## Homo sapiens STXBP4 – Syntaxin-binding protein 4 [Q6ZWJ1]

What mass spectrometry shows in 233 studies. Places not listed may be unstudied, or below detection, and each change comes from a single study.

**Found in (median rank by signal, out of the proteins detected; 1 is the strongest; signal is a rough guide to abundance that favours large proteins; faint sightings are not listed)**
MAST109 cells | #1100 of 8700 (1 study)
SW1463 cells | #1200 of 8600 (1 study)
Mast97 cells | #1300 of 8700 (1 study)
HT-29 cells | #1500 of 7100 (2 studies, 180 to 2700)
VL-17A cells | #1600 of 6100 (1 study)
KCNR cells | #2100 of 8700 (1 study)
LM2 cells | #1900 of 7400 (1 study)
trophectoderm-like cells | #2100 of 8600 (1 study)
renal proximal tubular epithelial cells | #2000 of 7500 (1 study)
renal proximal tubular epithelial cells (Homo sapiens with BK polyomavirus) | #2100 of 7500 (1 study)
D283 Med cells | #2500 of 9600 (1 study)
embryoid bodies | #2700 of 7200 (1 study)
ovarian clear cell carcinoma cells | #2600 of 6100 (1 study)
Flp-In T-REx 293 cells | #3100 of 8300 (1 study)
MIA PaCa-2 cells | #3000 of 7800 (2 studies, 1400 to 4700)
TIG-3 cells | #2900 of 6700 (1 study)
MEL202 R625G-DEG cells | #3200 of 7900 (1 study)
hESC-derived organoids | #3000 of 7200 (1 study)
CHME3 cells | #2200 of 3800 (1 study)
iPSC-derived retinal pigment epithelium | #3200 of 7600 (1 study)
HEK293A cells | #2400 of 4400 (1 study)
A2780 cells | #3300 of 7600 (2 studies, 2900 to 3600)
Huh7 cells (Homo sapiens with SARS coronavirus) | #3100 of 6500 (1 study)
Ishikawa cells | #3200 of 6800 (1 study)
urothelial cells (Homo sapiens with BK polyomavirus) | #3400 of 7500 (1 study)
embryonic stem cells | #3500 of 8100 (4 studies, 3200 to 4700)
RKO cells | #3300 of 7000 (1 study)
mesangial cells | #3200 of 6800 (1 study)
urothelial cells | #3400 of 7500 (1 study)
Flp-In 293 cells | #3400 of 7700 (1 study)
HEK293T cells | #3400 of 7300 (17 studies, middle half 2900 to 4000)
HFFF-TERT fibroblasts (Homo sapiens with human cytomegalovirus) | #3100 of 5800 (1 study)
Huh7 cells (Homo sapiens with Severe acute respiratory syndrome coronavirus 2) | #3600 of 7600 (1 study)
293T cells | #3600 of 7600 (1 study)
BT-474 cells | #3200 of 6100 (3 studies, 2200 to 4800)
293T cells (Homo sapiens with Severe acute respiratory syndrome coronavirus 2) | #3600 of 7600 (1 study)
U2OS cells | #3800 of 8000 (4 studies, 3300 to 5300)
QBI-293 cells | #3500 of 7000 (1 study)
A549-ACE2 cells (Homo sapiens with Severe acute respiratory syndrome coronavirus 2) | #3400 of 6300 (1 study)
A549-ACE2 cells | #3400 of 6300 (1 study)
MD55A3 cells | #3800 of 7700 (1 study)
stem cell-derived cerebral organoids | #3200 of 5600 (1 study)
A549 cells | #3800 of 7400 (15 studies, middle half 3500 to 4300)
SUM159PT cells | #3500 of 6000 (2 studies, 3100 to 3800)
A-498 cells | #3800 of 7400 (1 study)
foreskin fibroblasts | #3800 of 7200 (1 study)
bone marrow mesenchymal stem cells | #3800 of 7100 (1 study)
PC-3 cells | #4000 of 7600 (3 studies, 2500 to 6100)
1321N1 cells | #4700 of 11000 (1 study)
retinal pigment epithelium | #3900 of 7100 (1 study)
kidney tubular epithelial cells | #4400 of 9200 (1 study)
HCT116 cells | #3800 of 7000 (12 studies, middle half 3200 to 5000)
exocrine pancreas | #3800 of 6700 (1 study)
neural progenitor cells | #4000 of 7500 (2 studies, 3300 to 4800)
SNU-C5 cells | #4200 of 8000 (1 study)
HepG2 cells | #4200 of 7800 (11 studies, middle half 3600 to 4500)
SNU-C5 cells (Homo sapiens with Escherichia coli) | #4500 of 9100 (1 study)
T-REx-293 cells | #4500 of 8900 (1 study)
A549 cells (Homo sapiens with Simian adenovirus Y25 with Severe acute respiratory syndrome coronavirus 2) | #3800 of 6400 (1 study)
MRC-5 cells | #3700 of 5900 (1 study)
induced pluripotent stem cells | #4200 of 7800 (12 studies, middle half 3500 to 4700)
A375 cells | #4300 of 7900 (2 studies, 3700 to 4800)
SH-SY5Y cells | #4500 of 8700 (7 studies, 2100 to 5600)
HUVEC | #3900 of 6500 (1 study)
A549 cells (Homo sapiens with Severe acute respiratory syndrome coronavirus 2) | #3800 of 6000 (2 studies, 3200 to 4400)
A549 cells (Homo sapiens with Influenza A virus) | #4600 of 8800 (2 studies, 3500 to 5600)
HAP1 cells | #4200 of 7200 (8 studies, middle half 3900 to 4400)
MDA-MB-231 cells | #4200 of 7300 (4 studies, 2400 to 6600)
Huh7 cells | #4400 of 7900 (6 studies, 3600 to 5600)
osteosarcoma cells | #4200 of 7100 (1 study)
cultured adipocytes | #3900 of 6000 (1 study)
A431 cells | #4400 of 7900 (1 study)
RCC4 cells | #4000 of 6300 (1 study)
HEK293 cells | #4400 of 7700 (19 studies, middle half 4000 to 4900)
H1299 cells | #4300 of 7500 (2 studies, 4000 to 4700)
skin fibroblasts | #4300 of 7300 (2 studies, 3800 to 4900)
MRC-5 cells (Homo sapiens with Simian adenovirus Y25 with Severe acute respiratory syndrome coronavirus 2) | #3900 of 5900 (1 study)
NB1 cells | #4600 of 8300 (2 studies, 3100 to 6100)
Huh7 cells (Homo sapiens with MERS coronavirus) | #4200 of 6900 (1 study)
SW1990 cells | #4300 of 7000 (1 study)
endothelial colony forming cells | #4800 of 8300 (1 study)
hTERT RPE-1 cells | #4600 of 7800 (2 studies, 3400 to 5800)
skin tumor | #4200 of 6500 (1 study)
1BR3-hTERT cells | #4500 of 7400 (1 study)
cholangiocytes | #4500 of 7500 (1 study)
OCI-Ly1 cells | #4700 of 7900 (1 study)
BE(2)-C cells | #4600 of 7400 (1 study)
HUVEC-CS cells | #4100 of 5900 (1 study)
IMR-90 cells | #4600 of 7500 (1 study)
iPSC-derived cardiomyocytes | #4900 of 8600 (2 studies, 3500 to 6300)
T47D cells | #4400 of 6900 (1 study)
SNU-423 cells | #4300 of 6600 (1 study)
mesenchymal stem cells | #4200 of 6300 (1 study)
GSC456 glioblastoma stem cells | #4500 of 7000 (1 study)
LPS141 cells | #4400 of 6600 (1 study)
colon cancer cells | #4300 of 6100 (1 study)
A673 cells | #4400 of 6300 (1 study)
MCF7 cells | #4900 of 7800 (3 studies, 4400 to 5600)
JJN-3 cells | #5100 of 8400 (1 study)
Hep3B2.1-7 cells | #4500 of 6600 (1 study)
HEK293 Flp-In cells | #5100 of 8400 (1 study)
K562 cells | #4700 of 7100 (11 studies, middle half 3300 to 5100)
osteoblasts | #4700 of 7100 (1 study)
PANC-1 cells | #5100 of 8200 (2 studies, 4900 to 5300)
SK-MEL-28 cells | #5900 of 11000 (1 study)
HMC3 cells | #5200 of 8200 (1 study)
giant cell tumor of bone cells | #4900 of 7000 (1 study)
SK-N-BE(2) cells | #5200 of 7600 (1 study)
MCF7 and T47D cells | #5100 of 7400 (1 study)
medulloblastoma | #5500 of 8200 (1 study)
SK-MEL-147 cells | #5500 of 8000 (1 study)
Jurkat cells | #5400 of 7700 (1 study)
medulloblastoma tumor | #5600 of 8300 (1 study)
lung | #6200 of 9800 (2 studies, 6100 to 6300)
lymphoma cell lines | #6100 of 9100 (1 study)
PSN1 cells | #6100 of 8900 (1 study)
MDA-MB-468 cells | #6800 of 11000 (1 study)

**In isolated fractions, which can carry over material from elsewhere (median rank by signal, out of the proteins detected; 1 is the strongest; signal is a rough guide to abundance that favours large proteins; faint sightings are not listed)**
HEK293 cells, nucleoplasm | #440 of 4000 (1 study)
neuroblastoma xenograft, plasma membrane | #1200 of 4400 (1 study)
Huh7 cells, cytoplasm | #1500 of 5700 (1 study)
A549 cells, early endosomes (Homo sapiens with Influenza A virus) | #2100 of 7400 (1 study)

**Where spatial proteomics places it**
cytosol | U2OS cells, A549 cells

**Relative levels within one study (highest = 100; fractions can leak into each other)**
biliary tract cancer cell lines 100, autonomic ganglia cancer cell lines 64, bone cancer cell lines 60, kidney cancer cell lines 46, down to stomach cancer cell lines 19
MCF7 cells 100, LCC2 cells 76, HCC1954 cells 57, HCC1937 cells 48, down to SK-BR-3 cells 35
T47D cells 100, CAL-51 cells 94, MCF7 cells 86, MDA-MB-157 cells 71, down to BT-20 cells 38
MDA-MB-453 cells 100, HCC1599 cells 67, MDA-MB-231 cells 53, HCC1937 cells 47, down to SUM185PE cells 37
PEER cells 100, TANOUE cells 84, 697 cells 83, MOLT-4 cells 82, down to COG-LL-394h cells 27
HEK293T cells 100, SK-N-AS cells 83, CAL-33 cells 38, Jurkat cells 29
HEK293T cells 100, HCT116 cells 70, RPE1 cells 48, U2OS cells 46
Hep3B cells 100, HLE cells 95, Huh7 cells 94, HLF cells 80, down to HuH-6 cells 20
Hep3B cells 100, HLE cells 96, Huh7 cells 95, HLF cells 79, down to Huh-6 cells 20

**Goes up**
ITM2B knockdown vs control [migrasomes purified from human 786-O renal carcinoma cells]: 1.6× (n=3)
EBV infection (2 days) vs uninfected [primary B cells isolated from human peripheral blood and cultured]: 3.1× (n=3)
EBV infection (4 days) vs uninfected [primary B cells isolated from human peripheral blood and cultured]: 3.8× (n=3)
EBV infection (7 days) vs uninfected [primary B cells isolated from human peripheral blood and cultured]: 4.2× (n=3)
EBV infection (14 days) vs uninfected [primary B cells isolated from human peripheral blood and cultured]: 3.8× (n=3)
EBV infection (28 days) vs uninfected [primary B cells isolated from human peripheral blood and cultured]: 4.4× (n=3)
covalent PIN1 inhibitor CL71 vs DMSO [cultured human cells]: 1.3× (n=2)
gefitinib-resistant HCC827/GR vs parental HCC827 [human HCC827 lung adenocarcinoma cells]: 1.7× (n=3)
MLN4924 (2 µM, 24 h) vs DMSO [human HEK293T cells]: 1.6× (n=3)
FGF2 (24 h) vs control [human MCF-7 breast cancer cells]: quantified only in FGF2 24 h (n=3)
IFN-γ (24 h) vs untreated control at 24 h [human U-2 OS osteosarcoma cells]: 6.3× (n=3)

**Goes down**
PR8 wild-type influenza A virus infection vs mock [human A549 cells]: 2× (n=6)
PR8 virus with NS1 F103/M106 infection vs mock [human A549 cells]: 1.8× (n=6)
influenza A virus infection (18 h) vs mock [human A549 cells]: 1.6× (n=3)
SARS-CoV-2 infection (24 h) vs mock [human Calu-3 cells]: 1.5× (n=3)
cortical organoids (IDMA medium) vs undifferentiated iPSCs [10-week cortical organoids differentiated from human induced pluripotent stem cells vs human induced pluripotent stem cells (UCLiOO017-A-1 line)]: quantified only in iPSC (n=3)
DAP5 shRNA knockdown vs non-targeting shRNA [human H9 embryonic stem cells grown on Matrigel after passage on mouse feeder fibroblasts]: 1.6× (n=4)
indisulam (24 h) vs DMSO [human HCT116 cells]: 1.6× (n=6)
BI03058451 (1 µM, 24 h) vs DMSO [human HEK293 cells]: 1.4× (n=3)
cycloheximide (100 µg/ml, 24 h) vs DMSO [human HEK293 cells]: 1.4× (n=3)
CC-885 (1 µM, 24 h) vs DMSO [human HEK293 cells]: 1.4× (n=3)
hypoxia (1% O2, 1 week) vs normoxia (21% O2) [human HEK293 wild-type cells]: quantified only in Normoxia (n=3)
chronic heat stress 39 °C for 1 day vs 37 °C, Hsp90β knockout [human HEK293T cells]: 1.5× (n=3)
diclofenac plus interleukin-6 vs interleukin-6 alone [human HepG2 hepatoma cells]: 1.6× (n=3)
diclofenac vs DMSO vehicle [human HepG2 hepatoma cells]: 1.6× (n=3)
narciclasine (24 h) vs DMSO [human HMC3 microglial cells]: 2.5× (n=3)
Torin2 (24 h) vs DMSO [human HMC3 microglial cells]: 2.2× (n=3)
PHD2 and GSTP1 double knockout vs control [human HT29 colorectal cancer cells]: 2.1× (n=3)
Inflachromene (5 days) vs untreated [proliferative early-passage human IMR90 lung fibroblasts]: 1.6× (n=3)
induced hepatocytes vs iPSCs, both control [induced hepatocytes differentiated from human iPSCs in culture vs human induced pluripotent stem cells]: quantified only in iPSC control (n=5)
Ngn2-induced neurons (18 days) vs hiPSCs [human hiPSC-derived Ngn2-induced neurons vs human hiPSCs]: 7.4× (n=2)
day 1 vs day 0 of neuronal differentiation [H9 human embryonic stem cells differentiating into induced neurons by NGN2 induction]: 1.3× (n=2)
day 2 vs day 0 of neuronal differentiation [H9 human embryonic stem cells differentiating into induced neurons by NGN2 induction]: 1.4× (n=2)
day 4 vs day 0 of neuronal differentiation [H9 human embryonic stem cells differentiating into induced neurons by NGN2 induction]: 1.7× (n=2)
day 6 vs day 0 of neuronal differentiation [H9 human embryonic stem cells differentiating into induced neurons by NGN2 induction]: 1.7× (n=2); this study has 3 more such comparisons
day 7 of neuronal induction vs undifferentiated iPSCs [human iPSC-derived cells carrying doxycycline-inducible NGN2, cultured feeder-free]: 4.7× (n=3)
day 14 of neuronal induction vs undifferentiated iPSCs [human iPSC-derived cells carrying doxycycline-inducible NGN2, cultured feeder-free]: 3.4× (n=3)
day 60 vs day 5 of maturation, cTnC D65A mutant [human iPSC-derived cardiomyocytes]: 4.9× (n=3)
iPSC-derived endothelial cells (day 21) vs undifferentiated iPSCs [human iPSC-derived endothelial cells vs human induced pluripotent stem cells]: 3× (n=3)
day 17 of differentiation vs day 0 [human induced pluripotent stem cells differentiated into keratinocytes in culture]: 2.2× (n=5)
day 3 of neuronal differentiation vs undifferentiated iPSCs [human KOLF2.1J iPSCs differentiated into neurons in culture]: 1.9× (n=5)
day 7 of neuronal differentiation vs undifferentiated iPSCs [human KOLF2.1J iPSCs differentiated into neurons in culture]: 3.2× (n=5)
day 10 of neuronal differentiation vs undifferentiated iPSCs [human KOLF2.1J iPSCs differentiated into neurons in culture]: 4× (n=5)
day 14 of neuronal differentiation vs undifferentiated iPSCs [human KOLF2.1J iPSCs differentiated into neurons in culture]: 3.9× (n=5)
day 28 of neuronal differentiation vs undifferentiated iPSCs [human KOLF2.1J iPSCs differentiated into neurons in culture]: 5.1× (n=5)
day 17 of differentiation vs day 0 iPSCs [human Ff-I01 iPSCs differentiated into hepatocyte-like cells in 2D culture]: 1.5× (n=2)
day 21 of differentiation vs day 0 iPSCs [human Ff-I01 iPSCs differentiated into hepatocyte-like cells in 2D culture]: 2.4× (n=3)
pitavastatin (24 h) vs DMSO, in BRAF-inhibitor resistant cells [human K029A melanoma cells]: 1.4× (n=3)
differentiation day 2 (48 h) vs proliferating myoblasts (day -1) [immortalized human KM155C25 skeletal muscle satellite cells]: 1.3× (n=3)
differentiation day 3 (72 h) vs proliferating myoblasts (day -1) [immortalized human KM155C25 skeletal muscle satellite cells]: 1.4× (n=3)
differentiation day 4 (96 h) vs proliferating myoblasts (day -1) [immortalized human KM155C25 skeletal muscle satellite cells]: 1.6× (n=3)
palbociclib (7 days) vs DMSO, in serum-containing medium [human MDA-MB-231 breast cancer cells]: 1.7× (n=2)
palbociclib (7 days) vs DMSO, serum-free medium for the last 24 h [human MDA-MB-231 breast cancer cells]: 1.5× (n=3)
E14 (1 µM, 18 h) vs DMSO [human MM.1S multiple myeloma cells]: 2.5× (n=4)
IFN-γ (24 h) vs no IFN-γ, both with negative control siRNA [human NCI-H1944 lung adenocarcinoma cells]: 1.3× (n=3)
IFN-γ (48 h) vs no IFN-γ, both with negative control siRNA [human NCI-H1944 lung adenocarcinoma cells]: 1.7× (n=3)
IFN-γ (48 h) vs no IFN-γ, both with PTP4A1 siRNA [human NCI-H1944 lung adenocarcinoma cells]: 1.6× (n=3)
500 nM brequinar (7 days) vs DMSO [human PaTu-8902 pancreatic cancer cells]: 2.5× (n=3)
5 uM brequinar (7 days) vs DMSO [human PaTu-8902 pancreatic cancer cells]: 2.2× (n=3)
compound T (48 h) vs DMSO [human PC3 cells]: 3× (n=3)
β-boswellic acid (50 µM, 48 h) vs untreated [human PC-3 prostate cancer cells]: 1.5× (n=3)
day 8 vs day 0 of neuronal induction, 2D culture [human ReNcell neural stem cells differentiated into neurons]: 1.3× (n=2)
day 18 vs day 0 of neuronal induction, 2D culture [human ReNcell neural stem cells differentiated into neurons]: 1.4× (n=2)
CTCF degradation by IAA (24 h) vs untreated [human SEM B-cell acute lymphoblastic leukemia cells carrying an auxin-inducible degron on CTCF]: 1.3× (n=3)
CTCF degradation by IAA (48 h) vs untreated [human SEM B-cell acute lymphoblastic leukemia cells carrying an auxin-inducible degron on CTCF]: 1.4× (n=3)
10 µM TCBPS vs DMSO (8 days) [in vitro differentiated human SGBS adipocytes]: 1.5× (n=4)
hypoxia vs normoxia, both at pH 6.4 [human SW1222 colorectal cancer cells]: 3.3× (n=3)
acidic pH 6.4 vs pH 7.4, both in hypoxia [human SW1222 colorectal cancer cells]: 2.3× (n=3)
MVA infection (12 h) vs mock-infected (12 h) [PMA-differentiated human THP-1 macrophages]: 1.6× (n=2)
temozolomide for 3 days vs untreated [human U251 glioblastoma cells under continuous temozolomide treatment]: 1.6× (n=5)
temozolomide for 6 days vs untreated [human U251 glioblastoma cells under continuous temozolomide treatment]: 2.6× (n=5)
temozolomide for 10 days vs untreated [human U251 glioblastoma cells under continuous temozolomide treatment]: 2× (n=5)
aging vs control [human WI-38 fibroblast cells]: 2.2×

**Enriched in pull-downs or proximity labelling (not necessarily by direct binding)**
PLK1-3HA pull-down vs control pull-down [anti-HA pull-downs from human cultured cells arrested in mitosis with nocodazole and treated with BI-2536]: 41× (n=6)
YAP1 antibody IP in parental cells vs YAP1 antibody IP in YAP1 knockout cells [endogenous immunopurifications from human HEK293A cells]: 3.1× (n=3)
PSMC2-BirA* pull-down vs BirA* alone [streptavidin pull-downs from human HEK293T (Flp-In T-REx 293) cells with tetracycline-induced expression of the biotin ligase BirA*, grown with biotin]: 5.3× (n=4)
Af1521 beads vs empty beads, with wild-type PARP14 expressed [Af1521 macrodomain pull-downs from human HEK293T cells expressing YFP-PARP14 vs empty control-bead pull-downs from human HEK293T cells expressing YFP-PARP14]: quantified only in WT Af1521 (n=5, technical repeats)
NDP52 IP vs control IP, both irradiated [human Group 3 medulloblastoma cells]: 5.1× (n=3)

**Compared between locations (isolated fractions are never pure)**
fibroblasts vs iPSCs [Homo sapiens]: 1.5× lower (n=3)
foreskin fibroblasts vs HS980 embryonic stem cells [Homo sapiens]: 1.4× lower (n=3)
HepG2 cells vs PH5CH hepatocytes [Homo sapiens]: 1.5× higher (n=3)
HLE cells vs PH5CH hepatocytes [Homo sapiens]: 2× higher (n=3)
HUVECs vs iPSCs [Homo sapiens]: 2.3× lower (n=3)
RKO cells vs iPSCs [Homo sapiens]: 1.6× lower (n=3)

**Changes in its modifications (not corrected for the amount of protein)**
S10 phosphorylation (Q6ZWJ1): 30 min anti-IgM stimulation vs unstimulated, both with DMSO solvent [human BL-2 Burkitt lymphoma cells]: 2× higher (n=2)
S10 phosphorylation (Q6ZWJ1): 10% serum (10 min) vs untreated [human cardiac myocytes (HCM) in culture]: 2.2× higher (n=4)
S10 phosphorylation (Q6ZWJ1): 4 days vs 0 min of differentiation [human pluripotent stem cells differentiating into cerebral organoids]: 1.5× lower (n=4)
S10 phosphorylation (Q6ZWJ1): 8 days vs 0 min of differentiation [human pluripotent stem cells differentiating into cerebral organoids]: 1.7× lower (n=4)
S212 phosphorylation (Q6ZWJ1): 10% serum (10 min) vs untreated [human HaCaT cells]: 9.6× higher (n=4)
S212 phosphorylation (Q6ZWJ1): 10% serum (10 min) vs untreated [human ML-1 cells]: 1.8× higher (n=4)
S460 phosphorylation (Q6ZWJ1): 10% serum (10 min) vs untreated [human ML-1 cells]: 67× lower (n=4)
S463 phosphorylation (Q6ZWJ1): 10% serum (10 min) vs untreated [human BT-474 cells]: 2.1× lower (n=4)
S463 phosphorylation (Q6ZWJ1): 10% serum (10 min) vs untreated [human ML-1 cells]: 1.9× higher (n=4)
S463 phosphorylation (Q6ZWJ1): USP7 inhibitor (4 h) vs untreated [human retinal pigment epithelial cells]: 1.6× higher (n=2)
S463 phosphorylation (Q6ZWJ1): okadaic acid vs untreated [human retinal pigment epithelial cells]: 1.4× higher (n=3)
S463 phosphorylation (Q6ZWJ1): DYRK1B-SFB overexpression (doxycycline, 36 h) vs DYRK1B control line [human RPE1 epithelial cells]: 1.4× lower (n=2)
S463 phosphorylation (Q6ZWJ1): 8 days vs 0 min of differentiation [human pluripotent stem cells differentiating into cerebral organoids]: 1.4× lower (n=4)